## Neuronal PAS domain-containing protein 2 (Npas2) in Mus musculus [P97460]

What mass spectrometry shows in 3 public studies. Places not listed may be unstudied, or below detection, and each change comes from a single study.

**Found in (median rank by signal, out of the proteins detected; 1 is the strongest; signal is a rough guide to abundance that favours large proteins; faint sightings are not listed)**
• striatum | rank 5200 of 8800 (1 study)

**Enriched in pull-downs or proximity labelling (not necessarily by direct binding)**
• CLOCK pull-down vs IgG control, ZT4 — chromatin immunoprecipitates from formaldehyde-crosslinked kidney of C57BL/6N mice — quantified only in CLOCK ZT4 (n=4)
• BMAL1 pull-down vs control IgG — anti-BMAL1, anti-CLOCK and control IgG chromatin pull-downs from crosslinked nuclear extracts of kidney of adult C57BL/6N mice — quantified only in Kidney BMAL1 (n=4)
• BMAL1 pull-down vs IgG control, ZT7 — chromatin immunoprecipitates from formaldehyde-crosslinked liver of C57BL/6N mice — quantified only in BMAL1 ZT7 (n=4)
• CLOCK pull-down vs IgG control, ZT7 — chromatin immunoprecipitates from formaldehyde-crosslinked liver of C57BL/6N mice — quantified only in CLOCK ZT7 (n=4)
• BMAL1 pull-down vs control IgG — anti-BMAL1, anti-CLOCK and control IgG chromatin pull-downs from crosslinked nuclear extracts of liver of adult C57BL/6N mice — quantified only in Liver BMAL1 (n=4)
• CLOCK pull-down vs control IgG — anti-BMAL1, anti-CLOCK and control IgG chromatin pull-downs from crosslinked nuclear extracts of liver of adult C57BL/6N mice — quantified only in Liver CLOCK (n=4)
• BMAL1 pull-down vs IgG control, ZT4 — chromatin immunoprecipitates from formaldehyde-crosslinked lung of C57BL/6N mice — quantified only in BMAL1 ZT4 (n=3)
• BMAL1 pull-down vs IgG control, ZT7 — chromatin immunoprecipitates from formaldehyde-crosslinked lung of C57BL/6N mice — quantified only in BMAL1 ZT7 (n=3)
• CLOCK pull-down vs IgG control, ZT7 — chromatin immunoprecipitates from formaldehyde-crosslinked lung of C57BL/6N mice — quantified only in CLOCK ZT7 (n=3)
• BMAL1 pull-down vs IgG control, ZT10 — chromatin immunoprecipitates from formaldehyde-crosslinked lung of C57BL/6N mice — quantified only in BMAL1 ZT10 (n=3)
• BMAL1 pull-down vs control IgG — anti-BMAL1, anti-CLOCK and control IgG chromatin pull-downs from crosslinked nuclear extracts of lung of adult C57BL/6N mice — quantified only in Lung BMAL1 (n=4)
• CLOCK pull-down vs control IgG — anti-BMAL1, anti-CLOCK and control IgG chromatin pull-downs from crosslinked nuclear extracts of lung of adult C57BL/6N mice — quantified only in Lung CLOCK (n=4)

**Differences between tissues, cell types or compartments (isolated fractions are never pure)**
• nucleus vs whole cell input — mouse neural stem cells — quantified only in whole cell input (n=4)
• nucleus vs cytosol — mouse neural stem cells — quantified only in cytosol (n=4)